Mus musculus Filip1l (Filamin A-interacting protein 1-like) [Q6P6L0]

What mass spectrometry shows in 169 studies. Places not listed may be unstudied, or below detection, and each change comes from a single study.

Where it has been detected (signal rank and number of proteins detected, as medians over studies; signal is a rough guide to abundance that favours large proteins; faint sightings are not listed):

aortic root  rank 470 of 2400 (1 study)
podocytes  rank 860 of 7400 (1 study)
thoracic aorta  rank 680 of 4400 (2 studies, 560 to 800)
cardiac endothelial cells  rank 590 of 2100 (1 study)
B16-F10 cells  rank 1200 of 7400 (1 study)
cardiac outflow tract  rank 1100 of 6200 (1 study)
aortic arch  rank 670 of 1900 (2 studies, 510 to 820)
renal proximal tubule cells  rank 700 of 2000 (1 study)
diaphragm  rank 1300 of 6100 (1 study)
aorta  rank 1000 of 3600 (5 studies, 520 to 1500)
small mesenteric artery  rank 590 of 1100 (1 study)
lymph node T cells  rank 1600 of 7000 (1 study)
superior mesenteric artery  rank 950 of 2400 (1 study)
large intestine  rank 1800 of 7300 (1 study)
embryonic fibroblasts  rank 1700 of 6400 (21 studies, middle half 1300 to 2000)
middle cerebral artery  rank 710 of 1100 (1 study)
bEnd.3 cells  rank 1600 of 5300 (2 studies, 1200 to 2000)
cortical astrocytes  rank 1800 of 6500 (1 study)
B cells  rank 1900 of 6000 (3 studies, 960 to 2100)
CLU177 cells  rank 1600 of 4100 (1 study)
stomach  rank 2300 of 7700 (3 studies, 2000 to 3300)
MPC3 cells  rank 1300 of 2500 (1 study)
cecum  rank 1700 of 4200 (1 study)
forepaw  rank 1200 of 1800 (1 study)
ML-1 cells  rank 2300 of 7000 (1 study)
heart left ventricle  rank 2000 of 5100 (1 study)
NIH-3T3 cells  rank 2500 of 6800 (3 studies, 1700 to 2700)
spleen B cells  rank 2400 of 5900 (2 studies, 2300 to 2400)
C2C12 cells  rank 2400 of 6100 (2 studies)
colon (Mus musculus with Citrobacter rodentium)  rank 2200 of 4700 (1 study)
tenocytes  rank 2600 of 6200 (1 study)
MutuDC cells  rank 2700 of 6400 (1 study)
iKras PDAC cells  rank 2500 of 5100 (1 study)
lung  rank 2800 of 6500 (12 studies, middle half 2400 to 3900)
epididymal white adipose tissue  rank 2500 of 4800 (1 study)
fibroblasts  rank 2800 of 6400 (2 studies, 2800 to 2900)
small intestine  rank 2800 of 6000 (2 studies, 1800 to 3700)
intestine  rank 3200 of 7800 (2 studies, 3100 to 3200)
MEF cells  rank 2600 of 5100 (1 study)
colon  rank 3200 of 7500 (5 studies, 2000 to 4300)
granulosa cells  rank 2100 of 3200 (1 study)
lung fibroblasts  rank 3100 of 7100 (1 study)
distal colon  rank 2900 of 6000 (1 study)
ileum  rank 2900 of 6100 (1 study)
naive CD4+ T cells  rank 2400 of 4200 (2 studies, 2300 to 2600)
KP-1 cells  rank 2300 of 3600 (1 study)
activated CD4+ T cells  rank 2700 of 4600 (2 studies, 2500 to 2800)
liver sinusoidal endothelial cells  rank 3200 of 6500 (1 study)
splenic red pulp macrophages  rank 3200 of 6400 (1 study)
brown adipose tissue  rank 2700 of 4700 (1 study)
kidney medullary cells  rank 2600 of 4200 (1 study)
proximal colon  rank 3100 of 5900 (1 study)
Th2 cells  rank 3500 of 7200 (2 studies, 3000 to 4000)
spleen  rank 3800 of 8100 (7 studies, 750 to 5800)
peritoneal exudate cells  rank 2900 of 4700 (1 study)
activated B cells  rank 3700 of 7800 (2 studies, 3600 to 3800)
glomeruli  rank 4300 of 9700 (1 study)
Th17 cells  rank 3400 of 6000 (1 study)
pancreatic cancer cells  rank 3800 of 7100 (1 study)
E0771 cells  rank 3500 of 6000 (1 study)
pancreatic cancer organoids  rank 3300 of 5100 (1 study)
CD8+ T cells  rank 4000 of 7400 (4 studies, 3000 to 4700)
colon epithelial cells  rank 3800 of 6800 (1 study)
subcutaneous white adipose tissue  rank 3600 of 6100 (1 study)
glomerulus  rank 4000 of 7400 (2 studies, 3800 to 4200)
marginal zone B cells  rank 3300 of 4900 (1 study)
splenic marginal zone B cells  rank 3300 of 4900 (1 study)
small cell lung cancer cells  rank 3600 of 5700 (1 study)
heart  rank 3500 of 5400 (4 studies, 2000 to 4700)
gonadal adipose tissue  rank 3800 of 6400 (1 study)
LLC cells  rank 3600 of 5500 (1 study)
CD4+ T cells  rank 4100 of 7100 (2 studies, 3500 to 4800)
muscle stem cells  rank 3800 of 5900 (2 studies, 3200 to 4300)
primary myoblasts  rank 3800 of 6000 (1 study)
bone marrow inflammatory monocytes  rank 4100 of 6700 (1 study)
LM3 cells  rank 3800 of 5800 (1 study)
paw skin  rank 4300 of 6900 (2 studies, 4200 to 4300)
mast cells  rank 4200 of 6600 (1 study)
neuroblastoma tumor  rank 4800 of 8200 (2 studies, 3700 to 6000)
ovary  rank 4800 of 7900 (1 study)
bone marrow-derived macrophages  rank 5000 of 8000 (2 studies)
kidney  rank 5800 of 11000 (1 study)
hepatoma cells  rank 5400 of 8600 (1 study)
T cells  rank 5200 of 7400 (1 study)
skeletal muscle  rank 5200 of 7500 (2 studies, 4600 to 5900)
liver  rank 5800 of 8600 (3 studies, 3700 to 6600)
brain  rank 5700 of 8300 (1 study)

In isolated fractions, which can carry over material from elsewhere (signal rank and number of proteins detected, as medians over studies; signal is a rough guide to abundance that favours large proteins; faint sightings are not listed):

iKras PDAC cells, RNA-bound proteins (OOPS interface)  rank 500 of 2200 (1 study)
liver, extracellular matrix  rank 690 of 2800 (1 study)
C2C12 cells, cytoplasm  rank 2000 of 6900 (1 study)

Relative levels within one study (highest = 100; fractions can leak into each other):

large intestine 100, skeletal muscle 89, stomach 83, small intestine 81, down to gonadal adipose tissue 28

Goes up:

FACS-sorted blood progenitor cells from mice | GATA-2 -77 enhancer mutant vs wild type | 1.5-fold (n=3)
cytoplasmic fraction of bone marrow cells from INR leukemic mice co-cultured with bone marrow endothelial cells | Compound 27 Elovl1 inhibitor (5 days) vs vehicle | 2.6-fold (n=3)
bone marrow-derived macrophages differentiated in vitro with M-CSF from C57BL/6J mice | LPS (10 ng/ml, 24 h) vs untreated | 1.9-fold (n=4)
interscapular brown adipose tissue of mice | high-fat diet vs normal chow diet | 1.7-fold (n=4)
CD8 T cells sorted from lymph nodes of P14 TCR-transgenic mice after in vitro peptide stimulation | PD184352 (2 uM) vs no inhibitor, both GP33-stimulated for 24 h | 2.6-fold (n=3)
mouse embryonic fibroblasts | CLPP siRNA vs control, both treated with 1.5 mM IMT for 48 h | 1.7-fold (n=4)
immortalized adult-derived mouse microglial (IMG) cells | LPS (24 h) vs untreated, in wild type cells | 3-fold (n=3)
immortalized adult-derived mouse microglial (IMG) cells | LPS (24 h) vs untreated, in Kdm5b knockout cells | 2.8-fold (n=3)
immortalised bone marrow-derived macrophages (iBMDM) from mice, control sgRNA | LPS (6 h) vs untreated | 1.9-fold (n=4)
immortalised bone marrow-derived macrophages (iBMDM) from mice, control sgRNA | LPS (12 h) vs untreated | 2.1-fold (n=4)
kidney of male mice | ischemia-reperfusion injury vs sham, both on control diet | 1.5-fold (n=3)
liver of mice | CDAHFD vs regular chow | 1.7-fold (n=6)
liver of male C57BL/6 mice | CCl4 vs olive oil control | 1.8-fold (n=3)
macrophages differentiated in culture from mouse Hoxb8 progenitors with M-CSF | LPS (100 ng/ml, 24 h) vs untrained | 3.1-fold (n=4)
macrophages differentiated in culture from mouse Hoxb8 progenitors with M-CSF | poly(I:C) (10 µg/ml, 24 h) vs untrained | 2.8-fold (n=4)
MutuDC dendritic cell line from mouse | CpG vs mock | 1.8-fold (n=3)
pancreas of mice | cerulein-induced acute pancreatitis vs sham | 1.9-fold (n=6)
right ventricle of mice | Pkp2 conditional knockout vs control | 1.4-fold (n=5)
right ventricle of adult mice | high-fat diet, L-NAME and chronic hypoxia vs standard chow diet | 1.7-fold (n=4)
right ventricle of adult mice | chronic hypoxia vs standard chow diet (normoxia) | 2.1-fold (n=4)
spleen of C57BL/6J mice | 4 weeks vs 1 week of age | 2.3-fold (n=10)

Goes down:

aorta arch of adult male Ldlr-/- mice | high-fat diet vs normal chow diet | 2-fold (n=5)
aorta of Ldlr-deficient mice | high-fat diet vs regular chow diet, 6 months | 2.8-fold (n=4)
whole aorta of Srf-floxed mice treated with tamoxifen | smooth muscle Srf knockout vs Cre-negative control | 1.6-fold (n=6)
aortic arch of 10-week-old mice (formalin-fixed, paraffin-embedded) | LmnaG609G/G609G progeria (Mmp13+/+) vs wild type | 1.7-fold (n=5)
primary B cells from mouse lymph nodes, activated in culture | LPS + IL-4 stimulation vs naive | 12-fold (n=3)
primary B cells from mouse lymph nodes | activated vs naive | 13-fold (n=3)
CD19+ B cells sorted from lymph nodes of adult C57BL/6 mice | LPS and IL-4 (24 h) vs naive | 4.6-fold (n=3)
splenic CD23+ B cells from mice, purified and stimulated in vitro | TLR9 ligand added vs none, in wild-type B cells stimulated with anti-IgM and anti-CD40 | 2-fold (n=4)
splenic CD23+ B cells from mice, purified and stimulated in vitro | TLR9 ligand added vs none, in Rock1 knockout B cells stimulated with anti-IgM and anti-CD40 | 1.8-fold (n=4)
B cells purified from lymph nodes of adult C57BL/6 mice | anti-CD40 (40 h) vs naive | 1.5-fold (n=3)
B cells purified from lymph nodes of adult C57BL/6 mice | anti-IgM (40 h) vs naive | 2.7-fold (n=3)
B cells purified from lymph nodes of adult C57BL/6 mice | anti-IgM + anti-CD40 (40 h) vs naive | 3.6-fold (n=3)
B cells purified from lymph nodes of adult C57BL/6 mice | anti-IgM + anti-CD40 + IL-4 (40 h) vs naive | 3.8-fold (n=3)
primary CD4+ T cells from mice transduced with an empty vector | CD3/CD28 activation for 24 h vs non-stimulated, empty vector | 1.5-fold (n=4)
mouse CD8 T cells activated and expanded in culture for 8 days | Dot1l knockout vs wild type | 1.6-fold (n=4)
mouse CD8 T cells activated and expanded in culture for 8 days | SGC-0946 vs DMSO | 1.8-fold (n=4)
CD8+ T cells from wild-type mice | CD3/CD28 stimulation for 48 h vs not stimulated, Foxk1 knockout | 2-fold (n=4)
EpCAM+ colonic epithelial cells sorted from distal colon of C57BL/6 mice | wild-type C. rodentium-attached cells (6 dpi) vs uninfected | 3.9-fold (n=3)
EpCAM+ colonic epithelial cells sorted from distal colon of C57BL/6 mice | CRM12 C. rodentium-attached cells (6 dpi) vs uninfected | 3.1-fold (n=3)
mouse embryonic fibroblasts and early iPSC colonies during reprogramming with Yamanaka factors | CYLD-deficient vs wild-type, day 4 of reprogramming | 2.1-fold (n=3)
mouse embryonic fibroblasts and early iPSC colonies during reprogramming with Yamanaka factors | day 3 vs day 0 of reprogramming, wild-type | 5.8-fold (n=3)
mouse embryonic fibroblasts and early iPSC colonies during reprogramming with Yamanaka factors | day 3 vs day 0 of reprogramming, CYLD-deficient | 6.5-fold (n=3)
immortalized mouse embryonic fibroblasts | Lonp1 siRNA knockdown (48 h) vs non-targeting siRNA | 2.7-fold (n=3)
immortalized mouse embryonic fibroblasts | Clpp knockout plus Lonp1 knockdown vs control | 1.6-fold (n=3)
immortalized mouse embryonic fibroblasts | Lonp1 siRNA knockdown vs non-targeting siRNA, both in Clpp knockout cells | 1.9-fold (n=3)
epididymal visceral white adipose tissue of mice | 4 weeks high-fat diet then 4 weeks chow vs 8 weeks regular chow | 2.3-fold (n=5)
RNA-crosslinked protein interface fraction (OOPS) of mouse iKras pancreatic ductal adenocarcinoma cells | Kras G12D induction (doxycycline 24 h) vs uninduced | 3.9-fold (n=6)
organic phase (non-RNA-bound) protein fraction (OOPS) of mouse iKras pancreatic ductal adenocarcinoma cells | Kras G12D induction (doxycycline 24 h) vs uninduced | 2.3-fold (n=8)
mouse iKras pancreatic ductal adenocarcinoma cells | Kras G12D induction (doxycycline 24 h) vs uninduced | 2.1-fold (n=2)
cultured mouse keratinocytes co-cultured with dermal fibroblasts | Foxn1 overexpression vs GFP control, both in normoxia | 1.5-fold
kidney of C57BL/6J mice | 4 weeks vs 1 week of age | 2.5-fold (n=10)
liver of male C57BL/6 mice | NPLC0393 vs no NPLC0393, both with CCl4 | 1.6-fold (n=3)
liver of female Lal-/- (lysosomal acid lipase-deficient) mice | lanifibranor (30 mg/kg, 21 days) vs vehicle | 3.1-fold (n=4)
mouse macrophages in culture | Neisseria OMVs (50 µg/mL, 24 h) vs PBS | 1.5-fold (n=3)
CD11b-positive microglia isolated from cerebrum of mice | APP NL-G-F knock-in vs wild type, 12 months old | 2.3-fold (n=3)
primary hepatocytes isolated from liver of adult male C57BL/6NTac mice and 2D-cultured vs liver of adult male C57BL/6NTac mice | 24 h 2D culture of primary hepatocytes vs whole liver | quantified only in Liver (n=8)
superior mesenteric artery of 14-week-old mice | smooth muscle-specific LRP1 knockout vs wild type | 1.6-fold (n=4)
in vitro polarised CD4+ T cells from spleen and lymph nodes of mice | pathogenic Th2 (TSLP + anti-GITR) vs classical Th2 polarisation, in HDAC1 knockout cells | 2.5-fold (n=4)
in vitro-expanded IL-17-producing γδ T cells from mouse lymph nodes | IL-1β and IL-23 (psoriatic) vs IL-7 alone (homeostatic) | 1.8-fold (n=12)

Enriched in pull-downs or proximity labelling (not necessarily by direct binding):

pull-downs with recombinant human FLNc domains from lysates of differentiated mouse C2 myotubes | FLNc d18-21 pull-down vs FLNc d1-3 pull-down | 400-fold (n=5)
anti-GR ChIP pull-downs from mouse embryonic fibroblasts | anti-GR pull-down vs IgG pull-down, in wild-type cells | 6.6-fold (n=3)
streptavidin pull-downs of biotinylated proteins from mouse im-PSC-C2 pancreatic fibroblasts | BirA*-ILK proximity labelling vs BirA* control | quantified only in ILK bait (n=3)
streptavidin pull-downs of biotinylated proteins from mouse im-PSC-C2 pancreatic fibroblasts | BirA*-palladin proximity labelling vs BirA* control | quantified only in Palladin bait (n=3)
streptavidin pull-downs of TurboID-biotinylated proteins from mouse N2a neuroblastoma cells stably expressing TurboID, labelled with 50 µM biotin for 30 min | BIN1 isoform 1-TurboID vs cytosolic TurboID proximity labeling | 4.2-fold (n=3)

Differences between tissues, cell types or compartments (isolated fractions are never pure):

extracellular vesicles from mouse 4T1 breast cancer cells | MoVes vs small EVs | 2.2-fold higher (n=3)
Mus musculus | GFP-positive interneurons vs GFP-negative cells, both sham | 5.2-fold higher (n=6)

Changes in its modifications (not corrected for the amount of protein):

S1033 phosphorylation (Q6P6L0): ULK1/ULK2 double knockout mouse embryonic fibroblasts | HBSS starvation (1 h) vs fed DMEM, in ULK1-re-expressing cells | 1.9-fold higher (n=5)
S1033 phosphorylation (Q6P6L0): mouse NMuMG mammary epithelial cells stably expressing the indicated construct | Fgfr2 lacking exon 18 overexpression vs GFP | quantified only in GFP control (n=4)
S1045 phosphorylation (Q6P6L0): mouse mammary tumour cells with a conditional p38a (Mapk14) allele, SILAC-labelled cultures, phosphopeptide-enriched | p38a deletion (4-hydroxytamoxifen) vs ethanol vehicle | 3.3-fold lower (n=7)
S1047 phosphorylation (Q6P6L0): mouse 3T3-L1 adipocytes differentiated in culture | dexamethasone vs untreated, both insulin-stimulated | 2.1-fold lower (n=4)
S1047 phosphorylation (Q6P6L0): mouse 3T3-L1 adipocytes differentiated in culture | TNF vs untreated, both insulin-stimulated | 2.6-fold higher (n=4)
S1047 phosphorylation (Q6P6L0): mouse 3T3-L1 adipocytes differentiated in culture | TNF vs untreated, both unstimulated | 2.5-fold higher (n=4)
S1047 phosphorylation (Q6P6L0): mouse Ba/F3 cells expressing FLT3-ITD with the insertion in the juxtamembrane domain | quizartinib (24 h) vs untreated | 2.2-fold lower (n=4)
S1047 phosphorylation (Q6P6L0): quiescent primary lung fibroblasts from mice, grown to confluence in culture | 32 °C vs 37 °C, both in 350 mOsm/l medium | 1.7-fold lower (n=2)
S1047 phosphorylation (Q6P6L0): mouse NIH3T3 cell clones stably expressing human Erk1 | day 3 vs day 1 after plating, Erk1 R84H | 3.4-fold lower (n=3)
S1047 phosphorylation (Q6P6L0): mouse NIH3T3 cell clones stably expressing human Erk1 | BVD-523 vs no inhibitor, wild-type Erk1, day 3 | 2.9-fold lower (n=3)
S1047 phosphorylation (Q6P6L0): mouse NIH3T3 cell clones stably expressing human Erk1 | BVD-523 vs no inhibitor, Erk1 R84S, day 3 | 4.2-fold lower (n=3)
S1080 phosphorylation (Q6P6L0): mouse 3T3-L1 adipocytes differentiated in culture | chronic insulin vs untreated, both insulin-stimulated | 2.2-fold higher (n=4)
S1080 phosphorylation (Q6P6L0): mouse 3T3-L1 adipocytes differentiated in culture | TNF vs untreated, both insulin-stimulated | 4.8-fold higher (n=4)
S1080 phosphorylation (Q6P6L0): mouse 3T3-L1 adipocytes differentiated in culture | dexamethasone vs untreated, both unstimulated | 1.9-fold lower (n=4)
S1080 phosphorylation (Q6P6L0): mouse 3T3-L1 adipocytes differentiated in culture | TNF vs untreated, both unstimulated | 3.4-fold higher (n=4)
S1080 phosphorylation (Q6P6L0): mouse NMuMG mammary epithelial cells stably expressing the indicated construct | Fgfr2 lacking exon 18 overexpression vs GFP | 2.6-fold lower (n=4)
S1080 phosphorylation (Q6P6L0): mouse NMuMG mammary epithelial cells stably expressing the indicated construct | Fgfr2 lacking exon 18 vs full-length Fgfr2 | 2-fold lower (n=4)
S789 phosphorylation (Q6P6L0): mouse 3T3-L1 adipocytes differentiated in culture | chronic insulin vs untreated, both insulin-stimulated | 1.6-fold higher (n=4)
S789 phosphorylation (Q6P6L0): mouse 3T3-L1 adipocytes differentiated in culture | TNF vs untreated, both insulin-stimulated | 3.4-fold higher (n=4)
S789 phosphorylation (Q6P6L0): mouse 3T3-L1 adipocytes differentiated in culture | TNF vs untreated, both unstimulated | 2.7-fold higher (n=4)
S789 phosphorylation (Q6P6L0): mouse NMuMG mammary epithelial cells stably expressing the indicated construct | Fgfr2 lacking exon 18 overexpression vs GFP | 2.4-fold lower (n=4)
S789 phosphorylation (Q6P6L0): mouse NMuMG mammary epithelial cells stably expressing the indicated construct | Fgfr2 lacking exon 18 vs full-length Fgfr2 | 2-fold lower (n=4)
S919 phosphorylation (Q6P6L0): mouse NMuMG mammary epithelial cells stably expressing the indicated construct | Fgfr2 lacking exon 18 overexpression vs GFP | 1.9-fold lower (n=4)
S919 phosphorylation (Q6P6L0): mouse NMuMG mammary epithelial cells stably expressing the indicated construct | Fgfr2 lacking exon 18 vs full-length Fgfr2 | 1.8-fold lower (n=4)
S919 phosphorylation (Q6P6L0): mouse NMuMG mammary epithelial cells stably expressing the indicated construct | Fgfr2 lacking exon 18 fused to Bicc1 vs full-length Fgfr2 fused to Bicc1 | 1.7-fold lower (n=3)
S998 phosphorylation (Q6P6L0): quiescent primary lung fibroblasts from mice, grown to confluence in culture | 32 °C vs 37 °C, both in 350 mOsm/l medium | 1.4-fold higher (n=2)
T1112 phosphorylation (Q6P6L0): ULK1/ULK2 double knockout mouse embryonic fibroblasts | HBSS starvation (1 h) vs fed DMEM, in ULK1-re-expressing cells | 3.1-fold lower (n=5)
T953 phosphorylation (Q6P6L0): ULK1/ULK2 double knockout mouse embryonic fibroblasts | HBSS starvation (1 h) vs fed DMEM, in ULK1-re-expressing cells | 1.9-fold lower (n=5)
T953 phosphorylation (Q6P6L0): mouse NIH3T3 cell clones stably expressing human Erk1 | day 3 vs day 1 after plating, Erk1 R84S | 5-fold lower (n=3)
T984 phosphorylation (Q6P6L0): mouse 3T3-L1 adipocytes differentiated in culture | TNF vs untreated, both insulin-stimulated | 3.3-fold higher (n=4)
T984 phosphorylation (Q6P6L0): mouse NIH3T3 cell clones stably expressing human Erk1 | day 3 vs day 1 after plating, Erk1 R84S | 3.8-fold lower (n=3)
T984 phosphorylation (Q6P6L0): mouse NMuMG mammary epithelial cells stably expressing the indicated construct | Fgfr2 lacking exon 18 overexpression vs GFP | 2.7-fold lower (n=4)
T984 phosphorylation (Q6P6L0): mouse NMuMG mammary epithelial cells stably expressing the indicated construct | Fgfr2 lacking exon 18 vs full-length Fgfr2 | 1.8-fold lower (n=4)
T992 phosphorylation (Q6P6L0): mouse 3T3-L1 adipocytes differentiated in culture | TNF vs untreated, both insulin-stimulated | 2.7-fold higher (n=4)
Y1068 phosphorylation (Q6P6L0): mouse 3T3-L1 adipocytes differentiated in culture | dexamethasone vs untreated, both unstimulated | 1.9-fold lower (n=4)